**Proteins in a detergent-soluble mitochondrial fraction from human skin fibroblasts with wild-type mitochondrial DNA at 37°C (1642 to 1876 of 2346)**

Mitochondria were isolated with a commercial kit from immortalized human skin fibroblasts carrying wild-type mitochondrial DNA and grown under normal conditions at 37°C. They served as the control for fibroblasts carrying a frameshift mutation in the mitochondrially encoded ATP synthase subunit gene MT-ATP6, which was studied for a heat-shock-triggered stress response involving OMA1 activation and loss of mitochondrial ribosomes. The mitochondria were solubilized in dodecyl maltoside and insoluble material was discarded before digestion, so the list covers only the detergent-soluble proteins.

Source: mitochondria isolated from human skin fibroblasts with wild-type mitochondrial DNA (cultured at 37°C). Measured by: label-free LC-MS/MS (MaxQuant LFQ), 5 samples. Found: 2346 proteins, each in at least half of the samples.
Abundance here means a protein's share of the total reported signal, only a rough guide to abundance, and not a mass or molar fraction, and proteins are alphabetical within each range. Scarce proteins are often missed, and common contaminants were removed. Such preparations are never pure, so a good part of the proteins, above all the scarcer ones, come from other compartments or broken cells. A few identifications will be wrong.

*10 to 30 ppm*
  ACOT7 (Cytosolic acyl coenzyme A thioester hydrolase) — annotated in: cytoplasm and cytosol
  ADAR (Double-stranded RNA-specific adenosine deaminase) — annotated in: cytoplasm and nucleus
  ADRM1 (Proteasomal ubiquitin receptor ADRM1) — annotated in: cytoplasm and nucleus
  AGFG1 (Arf-GAP domain and FG repeat-containing protein 1) — annotated in: nucleus and cytoplasmic vesicle
  ANTXR1 (Anthrax toxin receptor 1) — annotated in: cell membrane and cell projection
  AP3B1 (AP-3 complex subunit beta-1) — annotated in: cytoplasmic vesicle and clathrin-coated vesicle membrane
  ARCN1 (Coatomer subunit delta) — annotated in: cytoplasm and Golgi
  ARFGAP1 (ADP-ribosylation factor GTPase-activating protein 1) — annotated in: cytoplasm and Golgi
  ARPC3 (Actin-related protein 2/3 complex subunit 3) — annotated in: cytoplasm and cytoskeleton
  ATP13A3 (Polyamine-transporting ATPase 13A3) — annotated in: recycling endosome membrane and early endosome membrane
  ATP5ME (ATP synthase F(0) complex subunit e, mitochondrial) — annotated in: mitochondrion
  ATP6AP2 (Renin receptor) — annotated in: endoplasmic reticulum and lysosome
  ATP6V1C1 (V-type proton ATPase subunit C 1) — annotated in: cytoplasmic vesicle and secretory vesicle
  ATP6V1G1 (V-type proton ATPase subunit G 1) — annotated in: apical cell membrane
  ATXN2L (Ataxin-2-like protein) — annotated in: membrane and cytoplasm
  AUP1 (Lipid droplet-regulating VLDL assembly factor AUP1) — annotated in: endoplasmic reticulum and lipid droplet
  B3GLCT (Beta-1,3-glucosyltransferase) — annotated in: endoplasmic reticulum
  BCAP29 (B-cell receptor-associated protein 29) — annotated in: endoplasmic reticulum
  BICD2 (Protein bicaudal D homolog 2) — annotated in: Golgi and cytoplasm
  BIN1 (Myc box-dependent-interacting protein 1) — annotated in: nucleus and cytoplasm
  BNIP3L (BCL2/adenovirus E1B 19 kDa protein-interacting protein 3-like) — annotated in: nucleus and endoplasmic reticulum
  CAPN5 (Calpain-5)
  CAPNS1 (Calpain small subunit 1) — annotated in: cytoplasm and cell membrane
  CASK (Peripheral plasma membrane protein CASK) — annotated in: nucleus and cytoplasm
  CBX5 (Chromobox protein homolog 5) — annotated in: nucleus and chromosome
  CCN2 (CCN family member 2) — annotated in: secreted and extracellular space
  CD2BP2 (CD2 antigen cytoplasmic tail-binding protein 2) — annotated in: cytoplasm and nucleus
  CD58 (Lymphocyte function-associated antigen 3) — annotated in: cell membrane
  CD9 (CD9 antigen) — annotated in: cell membrane and membrane
  CDC73 (Parafibromin) — annotated in: nucleus
  CDIPT (CDP-diacylglycerol--inositol 3-phosphatidyltransferase) — annotated in: endoplasmic reticulum and cell membrane
  CERCAM (Inactive glycosyltransferase 25 family member 3) — annotated in: endoplasmic reticulum
  CERS2 (Ceramide synthase 2) — annotated in: endoplasmic reticulum
  CHST14 (Carbohydrate sulfotransferase 14) — annotated in: Golgi
  CHST3 (Carbohydrate sulfotransferase 3) — annotated in: Golgi
  COL5A2 (Collagen alpha-2(V) chain) — annotated in: secreted and extracellular space
  COPB1 (Coatomer subunit beta) — annotated in: cytoplasm and Golgi
  COPG1 (Coatomer subunit gamma-1) — annotated in: cytoplasm and Golgi
  CPS1 (Carbamoyl-phosphate synthase [ammonia], mitochondrial) — annotated in: mitochondrion and nucleus
  CPSF2 (Cleavage and polyadenylation specificity factor subunit 2) — annotated in: nucleus
  CSTF3 (Cleavage stimulation factor subunit 3) — annotated in: nucleus
  CYFIP1 (Cytoplasmic FMR1-interacting protein 1) — annotated in: cytoplasm and perinuclear region
  CYP27A1 (Sterol 26-hydroxylase, mitochondrial) — annotated in: mitochondrion
  DCBLD2 (Discoidin, CUB and LCCL domain-containing protein 2) — annotated in: membrane
  DDB1 (DNA damage-binding protein 1) — annotated in: cytoplasm and nucleus
  DDX50 (ATP-dependent RNA helicase DDX50) — annotated in: nucleus and nucleolus
  DHRS7B (Dehydrogenase/reductase SDR family member 7B) — annotated in: endoplasmic reticulum
  DHTKD1 (2-oxoadipate dehydrogenase complex component E1) — annotated in: mitochondrion
  DHX15 (ATP-dependent RNA helicase DHX15) — annotated in: nucleus and nucleolus
  DKFZp686J1372 (Epididymis luminal protein 189)
  DNAJB1 (DnaJ homolog subfamily B member 1) — annotated in: cytoplasm and nucleus
  DPF2 (Zinc finger protein ubi-d4) — annotated in: nucleus and cytoplasm
  EEA1 (Early endosome antigen 1) — annotated in: cytoplasm and early endosome membrane
  EIF3F (Eukaryotic translation initiation factor 3 subunit F) — annotated in: cytoplasm
  EIF3I (Eukaryotic translation initiation factor 3 subunit I) — annotated in: cytoplasm
  EIF4A3 (Eukaryotic initiation factor 4A-III) — annotated in: nucleus and cytoplasm
  EMD (Emerin) — annotated in: nucleus
  EPN1 (Epsin-1) — annotated in: cytoplasm and cell membrane
  ERAL1 (GTPase Era, mitochondrial) — annotated in: mitochondrion
  ERAP1 (Endoplasmic reticulum aminopeptidase 1) — annotated in: endoplasmic reticulum
  EXOSC2 (Exosome complex component RRP4) — annotated in: cytoplasm and nucleus
  EXOSC4 (Exosome complex component RRP41) — annotated in: cytoplasm and nucleus
  EXOSC7 (Exosome complex component RRP42) — annotated in: nucleus and nucleolus
  FADS2 (Acyl-CoA 6-desaturase) — annotated in: endoplasmic reticulum
  FAM120A (Constitutive coactivator of PPAR-gamma-like protein 1) — annotated in: cytoplasm and cell membrane
  FAM20B (Glycosaminoglycan xylosylkinase) — annotated in: Golgi
  FAM210A (Protein FAM210A) — annotated in: membrane and mitochondrion
  FAT1 (Protocadherin Fat 1) — annotated in: cell membrane and nucleus
  FHL1 (Four and a half LIM domains protein 1) — annotated in: cytoplasm and nucleus
  FLII (Protein flightless-1 homolog) — annotated in: nucleus and cytoplasm
  FOXRED1 (FAD-dependent oxidoreductase domain-containing protein 1) — annotated in: mitochondrion
  FXN (Frataxin, mitochondrial) — annotated in: mitochondrion and cytoplasm
  FZD7/FZD2 (Frizzled-7) — annotated in: cell membrane and endosome membrane
  GAS6 (Growth arrest-specific protein 6) — annotated in: secreted
  GBF1 (Golgi-specific brefeldin A-resistance guanine nucleotide exchange factor 1) — annotated in: Golgi and endoplasmic reticulum
  GGH (Gamma-glutamyl hydrolase) — annotated in: secreted and extracellular space
  GIPC1 (PDZ domain-containing protein GIPC1) — annotated in: cytoplasm and membrane
  GNAI3 (Guanine nucleotide-binding protein G(i) subunit alpha-3) — annotated in: cytoplasm and cell membrane
  GNAQ (Guanine nucleotide-binding protein G(q) subunit alpha) — annotated in: cell membrane and Golgi
  GNPAT (Dihydroxyacetone phosphate acyltransferase) — annotated in: peroxisome
  GRAMD2B (GRAM domain-containing protein 2B)
  HAGH (Hydroxyacylglutathione hydrolase, mitochondrial) — annotated in: mitochondrion and cytoplasm
  HEBP1 (Heme-binding protein 1) — annotated in: cytoplasm
  HGS (Hepatocyte growth factor-regulated tyrosine kinase substrate) — annotated in: cytoplasm and early endosome membrane
  HMGA1 (High mobility group protein HMG-I/HMG-Y) — annotated in: nucleus and chromosome
  HNRNPH2 (Heterogeneous nuclear ribonucleoprotein H2) — annotated in: nucleus and nucleoplasm
  HSPB6 (Heat shock protein beta-6) — annotated in: cytoplasm and nucleus
  IBA57 (Iron-sulfur cluster assembly factor IBA57, mitochondrial) — annotated in: mitochondrion
  ICMT (Protein-S-isoprenylcysteine O-methyltransferase) — annotated in: endoplasmic reticulum
  IGF2BP3 (Insulin-like growth factor 2 mRNA-binding protein 3) — annotated in: nucleus and cytoplasm
  IMPDH1 (Inosine-5'-monophosphate dehydrogenase 1) — annotated in: cytoplasm and nucleus
  ISCA2 (Iron-sulfur cluster assembly 2 homolog, mitochondrial) — annotated in: mitochondrion
  ISOC2 (Isochorismatase domain-containing protein 2) — annotated in: cytoplasm and nucleus
  ITGBL1 (Integrin beta-like protein 1) — annotated in: secreted
  KDSR (3-ketodihydrosphingosine reductase) — annotated in: endoplasmic reticulum
  KIDINS220 (Kinase D-interacting substrate of 220 kDa) — annotated in: membrane and late endosome
  L2HGDH (L-2-hydroxyglutarate dehydrogenase, mitochondrial) — annotated in: mitochondrion
  LGMN (Legumain) — annotated in: lysosome
  LIMS1 (LIM and senescent cell antigen-like-containing domain protein 1) — annotated in: cell junction and focal adhesion
  LPCAT1 (Lysophosphatidylcholine acyltransferase 1) — annotated in: endoplasmic reticulum and Golgi
  LPCAT4 (Lysophospholipid acyltransferase LPCAT4) — annotated in: endoplasmic reticulum
  LRRC8A (Volume-regulated anion channel subunit LRRC8A) — annotated in: cell membrane and lysosome
  LSM2 (U6 snRNA-associated Sm-like protein LSm2) — annotated in: nucleus
  LTBP2 (Latent-transforming growth factor beta-binding protein 2) — annotated in: secreted and extracellular space
  LYPLA1 (Acyl-protein thioesterase 1) — annotated in: cytoplasm and cell membrane
  MAGT1 (Dolichyl-diphosphooligosaccharide--protein glycosyltransferase subunit MAGT1) — annotated in: cell membrane and endoplasmic reticulum
  MAN1A1 (Mannosyl-oligosaccharide 1,2-alpha-mannosidase IA) — annotated in: Golgi
  MAP1LC3B/MAP1LC3B2 (Microtubule-associated protein 1 light chain 3 beta) — annotated in: cytoplasmic vesicle and autophagosome membrane
  MCM5 (DNA replication licensing factor MCM5) — annotated in: nucleus and chromosome
  MCTS1 (Malignant T-cell-amplified sequence 1) — annotated in: cytoplasm
  MDH1 (Malate dehydrogenase, cytoplasmic) — annotated in: cytoplasm and cytosol
  MED4 (Mediator of RNA polymerase II transcription subunit 4) — annotated in: nucleus
  MGLL (Monoglyceride lipase) — annotated in: cytoplasm and cytosol
  MOSPD2 (Motile sperm domain-containing protein 2) — annotated in: endoplasmic reticulum
  MPV17 (Mitochondrial inner membrane protein Mpv17) — annotated in: mitochondrion
  MRM3 (rRNA methyltransferase 3, mitochondrial) — annotated in: mitochondrion
  MRPL28 (Large ribosomal subunit protein bL28m) — annotated in: mitochondrion
  MRPL35 (Large ribosomal subunit protein bL35m) — annotated in: mitochondrion
  MRPL48 (Large ribosomal subunit protein mL48) — annotated in: mitochondrion
  MRPS11 (Small ribosomal subunit protein uS11m) — annotated in: mitochondrion
  MRPS12 (Small ribosomal subunit protein uS12m) — annotated in: mitochondrion
  MRPS14 (Small ribosomal subunit protein uS14m) — annotated in: mitochondrion
  MRPS27 (Small ribosomal subunit protein mS27) — annotated in: cytoplasm and mitochondrion
  MRPS34 (Small ribosomal subunit protein mS34) — annotated in: mitochondrion
  MTERF3 (Transcription termination factor 3, mitochondrial) — annotated in: mitochondrion
  MTREX (Exosome RNA helicase MTR4) — annotated in: nucleus and nucleoplasm
  NAP1L4 (Nucleosome assembly protein 1-like 4) — annotated in: nucleus and cytoplasm
  NAPA (Alpha-soluble NSF attachment protein) — annotated in: cell membrane
  NAXE (NAD(P)H-hydrate epimerase) — annotated in: mitochondrion and secreted
  NDST1 (Bifunctional heparan sulfate N-deacetylase/N-sulfotransferase 1) — annotated in: Golgi
  NDUFA5 (NADH dehydrogenase [ubiquinone] 1 alpha subcomplex subunit 5) — annotated in: mitochondrion
  NDUFAF5 (Arginine-hydroxylase NDUFAF5, mitochondrial) — annotated in: mitochondrion
  NDUFB6 (NADH dehydrogenase [ubiquinone] 1 beta subcomplex subunit 6) — annotated in: mitochondrion
  NEGR1 (Neuronal growth regulator 1) — annotated in: cell membrane
  NENF (Neudesin) — annotated in: secreted and extracellular space
  NES (Nestin)
  NFASC (Neurofascin) — annotated in: cell membrane and cell junction
  NOLC1 (Nucleolar and coiled-body phosphoprotein 1) — annotated in: nucleus and nucleolus
  NT5DC3 (5'-nucleotidase domain-containing protein 3)
  NUP133 (Nuclear pore complex protein Nup133) — annotated in: nucleus and nuclear pore complex
  OSBP (Oxysterol-binding protein 1) — annotated in: cytoplasm and cytosol
  OSBPL3 (Oxysterol-binding protein-related protein 3) — annotated in: endoplasmic reticulum and cytoplasm
  PABPN1 (Polyadenylate-binding protein 2) — annotated in: nucleus and cytoplasm
  PACSIN3 (Protein kinase C and casein kinase substrate in neurons protein 3) — annotated in: cytoplasm and cell membrane
  PAF1 (RNA polymerase II-associated factor 1 homolog) — annotated in: nucleus
  PALS2 (Protein PALS2) — annotated in: membrane
  PCYOX1L (Prenylcysteine oxidase 1-like) — annotated in: secreted
  PDLIM1 (PDZ and LIM domain protein 1) — annotated in: cytoplasm and cytoskeleton
  PEBP1 (Phosphatidylethanolamine-binding protein 1) — annotated in: cytoplasm
  PIEZO1 (Piezo-type mechanosensitive ion channel component 1) — annotated in: endoplasmic reticulum and cell membrane
  PIGK (GPI-anchor transamidase) — annotated in: endoplasmic reticulum
  PLS3 (Plastin-3) — annotated in: cytoplasm
  PNPLA8 (Calcium-independent phospholipase A2-gamma) — annotated in: endoplasmic reticulum and mitochondrion
  POGLUT1 (Protein O-glucosyltransferase 1) — annotated in: endoplasmic reticulum
  POLR2A (DNA-directed RNA polymerase II subunit RPB1) — annotated in: nucleus and cytoplasm
  POLR2C (DNA-directed RNA polymerase II subunit RPB3) — annotated in: nucleus
  PPA1 (Inorganic pyrophosphatase) — annotated in: cytoplasm
  PPP1CB (Serine/threonine-protein phosphatase PP1-beta catalytic subunit) — annotated in: cytoplasm and nucleus
  PPP1R10 (Serine/threonine-protein phosphatase 1 regulatory subunit 10) — annotated in: nucleus and chromosome
  PPP1R8 (Nuclear inhibitor of protein phosphatase 1) — annotated in: nucleus and cytoplasm
  PRKRA (Interferon-inducible double-stranded RNA-dependent protein kinase activator A) — annotated in: cytoplasm and perinuclear region
  PRP4K (Serine/threonine-protein kinase PRP4 homolog) — annotated in: nucleus and chromosome
  PRPF6 (Pre-mRNA-processing factor 6) — annotated in: nucleus and nucleoplasm
  PRRC2A (Protein PRRC2A) — annotated in: cytoplasm and nucleus
  PSMD3 (26S proteasome non-ATPase regulatory subunit 3)
  RAB11FIP5 (Rab11 family-interacting protein 5) — annotated in: cytoplasm and recycling endosome membrane
  RAB13 (Ras-related protein Rab-13) — annotated in: cell membrane and cytoplasmic vesicle membrane
  RAB27A (Ras-related protein Rab-27A) — annotated in: membrane and melanosome
  RAD21 (Double-strand-break repair protein rad21 homolog) — annotated in: nucleus and chromosome
  RANBP1 (Ran-specific GTPase-activating protein)
  RBM10 (RNA-binding protein 10) — annotated in: nucleus
  RBM15 (RNA-binding protein 15) — annotated in: nucleus and nucleoplasm
  RBM17 (Splicing factor 45) — annotated in: nucleus
  RDH14 (Retinol dehydrogenase 14)
  RECQL (ATP-dependent DNA helicase Q1) — annotated in: nucleus
  REXO2 (Oligoribonuclease, mitochondrial) — annotated in: mitochondrion and cytoplasm
  RFLNB (Refilin-B) — annotated in: cytoplasm and cytoskeleton
  RHOT1 (Mitochondrial Rho GTPase 1) — annotated in: mitochondrion
  RMDN2 (Regulator of microtubule dynamics protein 2) — annotated in: membrane and cytoplasm
  RMND1 (Required for meiotic nuclear division protein 1 homolog) — annotated in: mitochondrion
  RPRD2 (Regulation of nuclear pre-mRNA domain-containing protein 2)
  RPS21 (Small ribosomal subunit protein eS21) — annotated in: cytoplasm and cytosol
  RPS24 (Small ribosomal subunit protein eS24) — annotated in: cytoplasm and nucleus
  RPS26/RPS26P11 (Small ribosomal subunit protein eS26) — annotated in: cytoplasm and cytosol
  RUSF1 (RUS family member 1) — annotated in: membrane
  S100A16 (Protein S100-A16) — annotated in: nucleus and nucleolus
  SCAF4 (SR-related and CTD-associated factor 4) — annotated in: nucleus
  SCFD2 (Sec1 family domain-containing protein 2)
  SDCBP (Syntenin-1) — annotated in: cell junction and focal adhesion
  SELENOF (Selenoprotein F) — annotated in: endoplasmic reticulum
  SIN3A (Paired amphipathic helix protein Sin3a) — annotated in: nucleus and nucleolus
  SLC2A1 (Solute carrier family 2, facilitated glucose transporter member 1) — annotated in: cell membrane and melanosome
  SLC30A1 (Proton-coupled zinc antiporter SLC30A1) — annotated in: cell membrane and basolateral cell membrane
  SLC35A4 (SLC35A4 upstream open reading frame protein) — annotated in: mitochondrion
  SLC44A1 (Choline transporter-like protein 1) — annotated in: cell membrane and mitochondrion
  SLC4A2 (Anion exchange protein 2) — annotated in: apical cell membrane and basolateral cell membrane
  SLC8A1 (Sodium/calcium exchanger 1) — annotated in: cell membrane
  SMARCD2 (SWI/SNF-related matrix-associated actin-dependent regulator of chromatin subfamily D member 2) — annotated in: nucleus
  SMC2 (Structural maintenance of chromosomes protein 2) — annotated in: nucleus and cytoplasm
  SMPD4 (Sphingomyelin phosphodiesterase 4) — annotated in: endoplasmic reticulum and Golgi
  SNAP29 (Synaptosomal-associated protein 29) — annotated in: cytoplasm and Golgi
  SNX1 (Sorting nexin-1) — annotated in: endosome membrane and Golgi
  SNX18 (Sorting nexin-18) — annotated in: endomembrane system and endosome membrane
  SPCS1 (Signal peptidase complex subunit 1) — annotated in: endoplasmic reticulum
  SPG7 (Mitochondrial inner membrane m-AAA protease component paraplegin) — annotated in: mitochondrion
  SRP68 (Signal recognition particle subunit SRP68) — annotated in: cytoplasm and nucleus
  STAU1 (Double-stranded RNA-binding protein Staufen homolog 1) — annotated in: cytoplasm and rough endoplasmic reticulum
  STEAP3 (Metalloreductase STEAP3) — annotated in: endosome membrane
  STIM2 (Stromal interaction molecule 2) — annotated in: endoplasmic reticulum
  STRAP (Serine-threonine kinase receptor-associated protein) — annotated in: cytoplasm and nucleus
  STS (Steryl-sulfatase) — annotated in: cytoplasmic vesicle and secretory vesicle
  SURF1 (Surfeit locus protein 1) — annotated in: mitochondrion
  TARS1 (Threonine--tRNA ligase 1, cytoplasmic) — annotated in: cytoplasm
  TARS2 (Threonine--tRNA ligase, mitochondrial) — annotated in: mitochondrion
  THBS2 (Thrombospondin-2)
  TIMP3 (Metalloproteinase inhibitor 3) — annotated in: secreted and extracellular space
  TLN2 (Talin-2) — annotated in: cytoplasm and cell junction
  TMEM126A (Transmembrane protein 126A) — annotated in: mitochondrion
  TMEM14C (Transmembrane protein 14C) — annotated in: mitochondrion
  TMEM33 (Transmembrane protein 33) — annotated in: endoplasmic reticulum and melanosome
  TNFRSF10B (Tumor necrosis factor receptor superfamily member 10B) — annotated in: membrane
  TRIP10 (Cdc42-interacting protein 4) — annotated in: cytoplasm and cytoskeleton
  TUBB2A/TUBB2B (Tubulin beta-2A chain) — annotated in: cytoplasm and cytoskeleton
  TUBG1/TUBG2 (Tubulin gamma-1 chain) — annotated in: cytoplasm and cytoskeleton
  TWF2 (Twinfilin-2) — annotated in: cytoplasm and cytoskeleton
  TXNDC15 (Thioredoxin domain-containing protein 15) — annotated in: cell projection and cilium membrane
  UBE2G2 (Ubiquitin-conjugating enzyme E2 G2) — annotated in: endoplasmic reticulum and lipid droplet
  UFM1 (Ubiquitin-fold modifier 1) — annotated in: nucleus and cytoplasm
  UQCC2 (Ubiquinol-cytochrome c reductase complex assembly factor 2) — annotated in: mitochondrion
  UXS1 (UDP-glucuronic acid decarboxylase 1) — annotated in: Golgi
  WDR82 (WD repeat-containing protein 82) — annotated in: nucleus and chromosome
  WLS (Protein wntless homolog) — annotated in: Golgi and cytoplasmic vesicle membrane
  YBX3 (Y-box-binding protein 3) — annotated in: cytoplasm and nucleus
  YIF1A (Protein YIF1A) — annotated in: endoplasmic reticulum and Golgi
  ZFR (Zinc finger RNA-binding protein) — annotated in: nucleus and cytoplasm